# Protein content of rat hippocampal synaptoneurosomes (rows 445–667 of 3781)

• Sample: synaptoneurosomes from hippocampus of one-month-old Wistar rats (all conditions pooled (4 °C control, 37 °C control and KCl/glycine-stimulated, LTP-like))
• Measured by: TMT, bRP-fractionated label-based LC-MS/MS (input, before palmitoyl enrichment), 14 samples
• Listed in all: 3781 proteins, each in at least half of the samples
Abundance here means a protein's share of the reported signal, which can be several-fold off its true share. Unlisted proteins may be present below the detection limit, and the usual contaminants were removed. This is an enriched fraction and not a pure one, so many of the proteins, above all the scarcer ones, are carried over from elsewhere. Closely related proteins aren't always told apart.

rank,gene,accession,protein,amount (%),known location
445,Tubb4a,B4F7C2,,0.054,
446,P56571,P56571,"ES1 protein homolog, mitochondrial",0.054,mitochondrion
447,Sod2,P07895,"Superoxide dismutase [Mn], mitochondrial",0.054,mitochondrion
448,Ppid,Q6DGG0,Peptidyl-prolyl cis-trans isomerase D,0.054,cytoplasm and nucleus
449,Psat1,A0A0G2K931,Phosphoserine aminotransferase,0.054,
450,Acsl6,P33124,Long-chain-fatty-acid--CoA ligase 6,0.054,mitochondrion and peroxisome
451,Rufy3,Q5FVJ0,Protein RUFY3,0.054,cytoplasm and endomembrane system
452,Gstp1,P04906,Glutathione S-transferase P,0.054,cytoplasm and mitochondrion
453,Gna11,Q9JID2,Guanine nucleotide-binding protein subunit alpha-11,0.054,cell membrane and cytoplasm
454,Cnrip1,Q5M7A7,CB1 cannabinoid receptor-interacting protein 1,0.053,
455,Septin8,B0BNF1,Septin-8,0.053,cytoplasm and cytoskeleton
456,Lasp1,Q99MZ8,LIM and SH3 domain protein 1,0.053,cytoplasm and cell cortex
457,Itpr1,F1LQX8,"Inositol 1,4,5-trisphosphate receptor",0.053,
458,Atp8a1,F1LUT4,Phospholipid-transporting ATPase,0.053,
459,Hapln1,P03994,Hyaluronan and proteoglycan link protein 1,0.053,secreted and extracellular space
460,Sbf1,M0RAP5,SET binding factor 1,0.053,
461,Pdcd6ip,Q9QZA2,Programmed cell death 6-interacting protein,0.052,cytoplasm and cytosol
462,Pabpc1,Q9EPH8,Polyadenylate-binding protein 1,0.052,cytoplasm and stress granule
463,Wasf1,Q5BJU7,Actin-binding protein WASF1,0.052,cytoplasm and cytoskeleton
464,Rps3a,P49242,Small ribosomal subunit protein eS1,0.052,cytoplasm and nucleus
465,Rtn1,Q64548,Reticulon-1,0.052,endoplasmic reticulum and Golgi
466,Mpp2,D3ZAA9,MAGUK p55 subfamily member 2,0.052,cell projection and dendrite
467,Rpl7,P05426,Large ribosomal subunit protein uL30,0.052,cytoplasm
468,Cct4,Q7TPB1,T-complex protein 1 subunit delta,0.052,cytoplasm and melanosome
469,Eif4a2,Q5RKI1,Eukaryotic initiation factor 4A-II,0.052,
470,Atl1,Q6PST4,Atlastin-1,0.052,endoplasmic reticulum and Golgi
471,Pitpna,P16446,Phosphatidylinositol transfer protein alpha isoform,0.052,cytoplasm and nucleus
472,Ahcy,P10760,Adenosylhomocysteinase,0.052,cytoplasm and melanosome
473,Iars2,A0A0G2K261,"Isoleucine--tRNA ligase, mitochondrial",0.052,
474,Rpn2,P25235,Dolichyl-diphosphooligosaccharide--protein glycosyltransferase subunit 2,0.051,endoplasmic reticulum
475,Prkcsh,B1WC34,Glucosidase 2 subunit beta,0.051,
476,Hnrnpa1,P04256,Heterogeneous nuclear ribonucleoprotein A1,0.051,nucleus and cytoplasm
477,Cend1,Q5FVI4,Cell cycle exit and neuronal differentiation protein 1,0.051,membrane
478,Grm5,P31424,Metabotropic glutamate receptor 5,0.051,cell membrane
479,Mt-co2,P00406,Cytochrome c oxidase subunit 2,0.051,mitochondrion
480,Prkaca,P27791,cAMP-dependent protein kinase catalytic subunit alpha,0.051,cytoplasm and cell membrane
481,Rcn2,Q62703,Reticulocalbin-2,0.051,endoplasmic reticulum
482,Ptprz1,Q62656,Receptor-type tyrosine-protein phosphatase zeta,0.051,cell membrane and secreted
483,Itsn1,Q9WVE9,Intersectin-1,0.051,endomembrane system and synapse
484,Trap1,Q5XHZ0,"Heat shock protein 75 kDa, mitochondrial",0.051,mitochondrion
485,Pdia4,P38659,Protein disulfide-isomerase A4,0.051,endoplasmic reticulum and melanosome
486,Ganab,D3ZAN3,Glucosidase II alpha subunit,0.05,
487,Mag,P07722,Myelin-associated glycoprotein,0.05,cell membrane and membrane raft
488,Arpc1a,Q99PD4,Actin-related protein 2/3 complex subunit 1A,0.05,cytoplasm and cytoskeleton
489,Gsk3a,P18265,Glycogen synthase kinase-3 alpha,0.05,
490,Erc2,Q8K3M6,ERC protein 2,0.05,cytoplasm and synapse
491,Rap2b,P61227,Ras-related protein Rap-2b,0.05,recycling endosome membrane
492,Afg3l2,F1LN92,AFG3 like matrix AAA peptidase subunit 2,0.05,
493,Slc17a7,Q62634,Vesicular glutamate transporter 1,0.05,cytoplasmic vesicle and secretory vesicle
494,Ezr,P31977,Ezrin,0.05,apical cell membrane and cell projection
495,Cask,Q62915,Peripheral plasma membrane protein CASK,0.05,nucleus and cytoplasm
496,Kcnab2,P62483,Voltage-gated potassium channel subunit beta-2,0.049,cytoplasm and membrane
497,Pfkl,P30835,"ATP-dependent 6-phosphofructokinase, liver type",0.049,cytoplasm
498,Palm,Q920Q0,Paralemmin-1,0.049,cell membrane and cell projection
499,Mthfd1l,B2GUZ3,"Monofunctional C1-tetrahydrofolate synthase, mitochondrial",0.049,
500,Usp9x,A0A0G2K2C7,Ubiquitin carboxyl-terminal hydrolase,0.049,
501,Sec22b,Q4KM74,Vesicle-trafficking protein SEC22b,0.049,endoplasmic reticulum and Golgi
502,Actr2,Q5M7U6,Actin-related protein 2,0.048,cytoplasm and cytoskeleton
503,Cdc37,Q63692,Hsp90 co-chaperone Cdc37,0.048,cytoplasm
504,Auh,F1LU71,"Methylglutaconyl-CoA hydratase, mitochondrial",0.048,mitochondrion
505,Necap1,P69682,Adaptin ear-binding coat-associated protein 1,0.048,cytoplasmic vesicle and clathrin-coated vesicle membrane
506,Ncan,P55067,Neurocan core protein,0.048,secreted
507,Bcan,P55068,Brevican core protein,0.048,secreted and extracellular space
508,Clip2,O55156,CAP-Gly domain-containing linker protein 2,0.048,cytoplasm and cytoskeleton
509,Mog,Q63345,Myelin-oligodendrocyte glycoprotein,0.048,membrane
510,Septin6,B5DFG5,Septin,0.048,
511,Aco1,Q63270,Cytoplasmic aconitate hydratase,0.048,cytoplasm and cytosol
512,Psd3,D4A404,Pleckstrin and Sec7 domain containing 3,0.048,
513,Pip4k2b,O88377,Phosphatidylinositol 5-phosphate 4-kinase type-2 beta,0.048,endoplasmic reticulum and cell membrane
514,Lancl2,Q68FQ9,LanC-like protein 2,0.048,
515,Tmod2,P70566,Tropomodulin-2,0.048,cytoplasm and cytoskeleton
516,Lrrc7,P70587,Leucine-rich repeat-containing protein 7,0.047,cytoplasm and postsynaptic density
517,Psmd2,Q4FZT9,26S proteasome non-ATPase regulatory subunit 2,0.047,
518,Ctnna2,D4A6H8,Catenin alpha-2,0.047,
519,Cacng8,Q8VHW5,Voltage-dependent calcium channel gamma-8 subunit,0.047,cell membrane and postsynaptic density membrane
520,Sh3glb2,Q5PPJ9,Endophilin-B2,0.047,cytoplasm
521,Mtcl3,D4A0A1,MTCL family member 3,0.047,
522,Syp,P07825,Synaptophysin,0.047,cytoplasmic vesicle and secretory vesicle
523,Ak4,Q9WUS0,"Adenylate kinase 4, mitochondrial",0.047,mitochondrion
524,Nme2,P19804,Nucleoside diphosphate kinase B,0.046,cytoplasm and cell projection
525,Hnrnpd,Q9JJ54,Heterogeneous nuclear ribonucleoprotein D0,0.046,nucleus and cytoplasm
526,Sncb,Q63754,Beta-synuclein,0.046,cytoplasm
527,Ehd1,Q641Z6,EH domain-containing protein 1,0.046,recycling endosome membrane and early endosome membrane
528,Cox6b1,D3ZSB0,Cytochrome c oxidase subunit 6B1,0.046,
529,Rps3,P62909,Small ribosomal subunit protein uS3,0.046,cytoplasm and nucleus
530,Ppp2r5e,D3ZHI9,Serine/threonine-protein phosphatase 2A 56 kDa regulatory subunit,0.046,
531,C1qbp,O35796,"Complement component 1 Q subcomponent-binding protein, mitochondrial",0.046,mitochondrion and nucleus
532,Nnt,Q5BJZ3,"NAD(P) transhydrogenase, mitochondrial",0.046,
533,Acot7,Q64559,Cytosolic acyl coenzyme A thioester hydrolase,0.046,cytoplasm and cytosol
534,Pak1,P35465,Serine/threonine-protein kinase PAK 1,0.046,cytoplasm and cell junction
535,Erp29,P52555,Endoplasmic reticulum resident protein 29,0.046,endoplasmic reticulum and melanosome
536,Ndufs3,D3ZG43,"NADH dehydrogenase [ubiquinone] iron-sulfur protein 3, mitochondrial",0.046,
537,Anxa5,Q66HH8,Annexin,0.046,
538,C2cd2l,Q5U2P5,RCG58016,0.046,
539,Rab11b/Rab11a,O35509,Ras-related protein Rab-11B,0.046,recycling endosome membrane and cytoplasmic vesicle
540,Me3,F1M5N4,Malic enzyme,0.045,
541,Pi4ka,O08662,Phosphatidylinositol 4-kinase alpha,0.045,cytoplasm and cell membrane
542,Slc25a22,A0A0G2K5L2,Mitochondrial glutamate carrier 1,0.045,mitochondrion
543,Tppp,D3ZQL7,Tubulin polymerization-promoting protein,0.045,Golgi and cytoplasm
544,Prkce,P09216,Protein kinase C epsilon type,0.045,cytoplasm and cytoskeleton
545,Rims1,Q9JIR4,Regulating synaptic membrane exocytosis protein 1,0.045,cell membrane and synapse
546,Park7,O88767,Parkinson disease protein 7 homolog,0.045,cell membrane and cytoplasm
547,Aldh2,P11884,"Aldehyde dehydrogenase, mitochondrial",0.045,mitochondrion
548,Atp6v1d,Q6P503,V-type proton ATPase subunit D,0.045,
549,Scamp1,P56603,Secretory carrier-associated membrane protein 1,0.045,Golgi and recycling endosome membrane
550,Coro1c,G3V624,Coronin,0.045,
551,Abi1,Q9QZM5,Abl interactor 1,0.044,cytoplasm and nucleus
552,Klc2,B2GV74,Kinesin light chain,0.044,
553,Kpnb1,P52296,Importin subunit beta-1,0.044,cytoplasm and nucleus
554,Gnaz,P19627,Guanine nucleotide-binding protein G(z) subunit alpha,0.044,membrane
555,Hnrnpc,G3V9R8,Heterogeneous nuclear ribonucleoprotein C,0.044,nucleus
556,Hnrnpk,P61980,Heterogeneous nuclear ribonucleoprotein K,0.044,cytoplasm and nucleus
557,Lap3,Q68FS4,Cytosol aminopeptidase,0.044,cytoplasm
558,Nrxn3,Q07310,Neurexin-3,0.044,presynaptic cell membrane
559,Idh2,P56574,"Isocitrate dehydrogenase [NADP], mitochondrial",0.044,mitochondrion
560,Dlst,Q01205,"Dihydrolipoyllysine-residue succinyltransferase component of 2-oxoglutarate dehydrogenase complex, mitochondrial",0.044,mitochondrion and nucleus
561,Septin9,F1LN75,Septin 9,0.044,
562,Lxn,Q64361,Latexin,0.044,cytoplasm
563,Oat,P04182,"Ornithine aminotransferase, mitochondrial",0.043,mitochondrion
564,Sacm1l,Q9ES21,Phosphatidylinositol-3-phosphatase SAC1,0.043,endoplasmic reticulum and Golgi
565,Chchd3,D3ZUX5,Coiled-coil-helix-coiled-coil-helix domain containing 3,0.043,
566,Cmpk1,Q4KM73,UMP-CMP kinase,0.043,nucleus and cytoplasm
567,Ube2n,Q9EQX9,Ubiquitin-conjugating enzyme E2 N,0.043,
568,Gabbr2,O88871,Gamma-aminobutyric acid type B receptor subunit 2,0.043,cell membrane and postsynaptic cell membrane
569,H2aj/H2ac25,P0C170,Histone H2A type 1-E,0.043,nucleus and chromosome
570,Kit,Q63116,Tyrosine-protein kinase receptor,0.043,
571,Ppp2cb,P62716,Serine/threonine-protein phosphatase 2A catalytic subunit beta isoform,0.042,cytoplasm and nucleus
572,Srgap2,D4A208,SLIT-ROBO Rho GTPase-activating protein 2,0.042,cell membrane and cell projection
573,Phyhipl,Q6AYN4,Phytanoyl-CoA hydroxylase-interacting protein-like,0.042,
574,Myo6,D4A5I9,Unconventional myosin-VI,0.042,
575,Pin1,B0BNL2,Peptidyl-prolyl cis-trans isomerase,0.042,
576,Hpcal4,P35332,Hippocalcin-like protein 4,0.042,
577,Mthfd1,P27653,"C-1-tetrahydrofolate synthase, cytoplasmic",0.042,cytoplasm
578,Homer1,Q9Z214,Homer protein homolog 1,0.042,cytoplasm and postsynaptic density
579,Aldh9a1,Q9JLJ3,4-trimethylaminobutyraldehyde dehydrogenase,0.042,cytoplasm and cytosol
580,Rack1,P63245,Small ribosomal subunit protein RACK1,0.042,cell membrane and cytoplasm
581,Cdh13,F1M7X3,Cadherin-13,0.042,
582,Trim2,D3ZQG6,Tripartite motif-containing protein 2,0.042,
583,Cdh2,Q9Z1Y3,Cadherin-2,0.042,cell membrane and sarcolemma
584,Vps35,G3V8A5,Vacuolar protein sorting-associated protein 35,0.042,
585,Klc1,P37285,Kinesin light chain 1,0.042,cell projection and growth cone
586,Psmc5,P62198,26S proteasome regulatory subunit 8,0.042,cytoplasm and nucleus
587,Rapgef2,F1M386,Rap guanine nucleotide exchange factor 2,0.042,cell membrane and cytoplasm
588,Idh3g,P41565,"Isocitrate dehydrogenase [NAD] subunit gamma 1, mitochondrial",0.042,mitochondrion
589,Tom1l2,A0A0G2K9L2,Target of myb1 like 2 membrane trafficking protein,0.041,
590,Csnk2a1,P19139,Casein kinase II subunit alpha,0.041,nucleus
591,Cracdl,D3ZBU7,CRACD like,0.041,
592,Dlg1,Q62696,Disks large homolog 1,0.041,cell membrane and basolateral cell membrane
593,A0A0G2K3V4,A0A0G2K3V4,,0.041,
594,Abr,A0A0G2JTR4,Active breakpoint cluster region-related protein,0.041,cell projection and dendritic spine
595,Ktn1,D4A4Z9,Kinectin 1,0.041,
596,Psmc3,Q63569,26S proteasome regulatory subunit 6A,0.041,cytoplasm and nucleus
597,Uggt1,Q9JLA3,UDP-glucose:glycoprotein glucosyltransferase 1,0.041,endoplasmic reticulum
598,Rab1b,P10536,Ras-related protein Rab-1B,0.041,cytoplasm and membrane
599,Iqsec1,A0A0G2JUG7,IQ motif and SEC7 domain-containing protein 1,0.041,cytoplasm and nucleus
600,Elmo2,G3V982,Engulfment and cell motility 2,0.041,
601,Pde2a,Q01062,"cGMP-dependent 3',5'-cyclic phosphodiesterase",0.041,cell membrane and cytoplasm
602,Me1,P13697,NADP-dependent malic enzyme,0.041,cytoplasm
603,Alb,P02770,Albumin,0.041,secreted
604,Rab3c,P62824,Ras-related protein Rab-3C,0.041,cell membrane
605,Pdxk,O35331,Pyridoxal kinase,0.041,cytoplasm and cytosol
606,Rras2,Q5BJU0,RAS related 2,0.041,
607,Cacna2d3,Q8CFG5,Voltage-dependent calcium channel subunit alpha-2/delta-3,0.04,membrane
608,Ncdn,O35095,Neurochondrin,0.04,cytoplasm and cytosol
609,Gnaq,P82471,Guanine nucleotide-binding protein G(q) subunit alpha,0.04,cell membrane and Golgi
610,Nipsnap1,G3V728,Nipsnap homolog 1,0.04,
611,Cyb5r3,P20070,NADH-cytochrome b5 reductase 3,0.04,endoplasmic reticulum and mitochondrion
612,Ndufa7,A9UMV9,NADH dehydrogenase [ubiquinone] 1 alpha subcomplex subunit 7,0.04,
613,Dst,D3ZC56,Dystonin,0.04,
614,Vapb,Q9Z269,Vesicle-associated membrane protein-associated protein B,0.04,endoplasmic reticulum
615,Hsd17b10,O70351,3-hydroxyacyl-CoA dehydrogenase type-2,0.04,mitochondrion
616,Ndufb4,F1LPG5,NADH dehydrogenase [ubiquinone] 1 beta subcomplex subunit 4,0.04,
617,Tpm1,Q923Z2,"Tropomyosin 1, alpha, isoform CRA_a",0.04,
618,Sptb,A0A140UHX6,Spectrin beta chain,0.04,
619,Rpl3,P21531,Large ribosomal subunit protein uL3,0.04,nucleus and nucleolus
620,Relch,D3ZJ01,RAB11-binding protein RELCH,0.04,
621,Akap5,P24587,A-kinase anchor protein 5,0.04,postsynaptic recycling endosome membrane and cell projection
622,Sdhb,P21913,"Succinate dehydrogenase [ubiquinone] iron-sulfur subunit, mitochondrial",0.04,mitochondrion
623,Cat,P04762,Catalase,0.04,peroxisome
624,Ndufs4,Q5XIF3,"NADH dehydrogenase [ubiquinone] iron-sulfur protein 4, mitochondrial",0.04,mitochondrion
625,St13,P50503,Hsc70-interacting protein,0.04,cytoplasm
626,Cpne4,F1M0Z3,Copine-4,0.04,
627,Gdap1,D4A5X7,Ganglioside-induced differentiation-associated protein 1,0.039,
628,Slc4a10,Q80ZA5,Sodium-driven chloride bicarbonate exchanger,0.039,basolateral cell membrane and apical cell membrane
629,Slc6a17,P31662,Sodium-dependent neutral amino acid transporter SLC6A17,0.039,cytoplasmic vesicle and secretory vesicle
630,Plxnb1,D3ZDX5,Plexin-B1,0.039,
631,Snd1,Q66X93,Staphylococcal nuclease domain-containing protein 1,0.039,cytoplasm and nucleus
632,Sccpdh,Q6AY30,Saccharopine dehydrogenase-like oxidoreductase,0.039,
633,Cyfip2,A0A0G2JT63,Cytoplasmic FMR1-interacting protein,0.039,
634,Sv2b,Q63564,Synaptic vesicle glycoprotein 2B,0.039,cytoplasmic vesicle and secretory vesicle
635,Dnaja1,P63036,DnaJ homolog subfamily A member 1,0.039,membrane and cytoplasm
636,Cd81,Q62745,CD81 antigen,0.038,cell membrane and basolateral cell membrane
637,Rasal1,D3ZHY9,RAS protein activator like 1,0.038,
638,A0A0G2QC06,A0A0G2QC06,,0.038,
639,Pgm3,B2RYN0,Phosphoacetylglucosamine mutase,0.038,
640,Cadm1,Q6AYP5,Cell adhesion molecule 1,0.038,cell membrane and synapse
641,Rps7,P62083,Small ribosomal subunit protein eS7,0.038,cytoplasm and cytoskeleton
642,Calu,O35783,Calumenin,0.038,endoplasmic reticulum and Golgi
643,Pura,P86252,Transcriptional activator protein Pur-alpha,0.038,nucleus
644,Clic4,Q9Z0W7,Chloride intracellular channel protein 4,0.038,cytoplasm and cytoskeleton
645,Agap2,Q8CGU4,"Arf-GAP with GTPase, ANK repeat and PH domain-containing protein 2",0.038,cytoplasm and nucleus
646,Arhgap1,D4A6C5,Rho GTPase activating protein 1,0.038,
647,Gmfb,Q63228,Glia maturation factor beta,0.038,
648,Acat2,Q5XI22,"Acetyl-CoA acetyltransferase, cytosolic",0.038,cytoplasm and cytosol
649,Kif21a,D3ZCG2,Kinesin-like protein,0.037,
650,Usp14,Q5U2N2,Ubiquitin carboxyl-terminal hydrolase,0.037,
651,Vat1,Q3MIE4,Synaptic vesicle membrane protein VAT-1 homolog,0.037,cytoplasm and mitochondrion
652,Aldh1l1,P28037,Cytosolic 10-formyltetrahydrofolate dehydrogenase,0.037,cytoplasm and cytosol
653,Echs1,P14604,"Enoyl-CoA hydratase, mitochondrial",0.037,mitochondrion
654,Acadl,P15650,"Long-chain specific acyl-CoA dehydrogenase, mitochondrial",0.037,mitochondrion
655,Tst,P24329,Thiosulfate sulfurtransferase,0.037,mitochondrion
656,Prkca,P05696,Protein kinase C alpha type,0.037,cytoplasm and cell membrane
657,Kif2a,Q9WV63,Kinesin-like protein KIF2A,0.037,cytoplasm and cytoskeleton
658,Gdap1l1,B4F774,Ganglioside-induced differentiation-associated protein 1-like 1,0.037,
659,Slc12a2,E9PTX9,Solute carrier family 12 member 2,0.037,
660,Dstn,Q7M0E3,Destrin,0.037,
661,Scrn1,Q6AY84,Secernin-1,0.037,cytoplasm
662,Psma1,P18420,Proteasome subunit alpha type-1,0.037,cytoplasm and nucleus
663,Hip1r,F1LML7,Huntingtin interacting protein 1 related,0.037,
664,Dlg4,P31016,Disks large homolog 4,0.037,cell membrane and postsynaptic density
665,Ryr2,B0LPN4,Ryanodine receptor 2,0.037,sarcoplasmic reticulum membrane
666,Xpnpep1,O54975,Xaa-Pro aminopeptidase 1,0.037,cytoplasm
667,Trio,F1M0Z1,Triple functional domain protein,0.037,cytoplasm and cell projection